## FABP domain-containing protein (CRABP2), Cavia porcellus [H0UTL1]

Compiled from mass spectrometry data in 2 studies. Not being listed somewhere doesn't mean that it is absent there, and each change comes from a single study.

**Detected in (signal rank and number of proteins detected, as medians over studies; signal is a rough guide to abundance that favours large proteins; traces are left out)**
- sclera; #710 of 6100 (1 study)
- choroid; #1200 of 6700 (1 study)

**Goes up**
- left ventricle free wall of guinea pig hearts; aortic constriction plus isoproterenol heart failure vs sham control: 1.5× (n=4)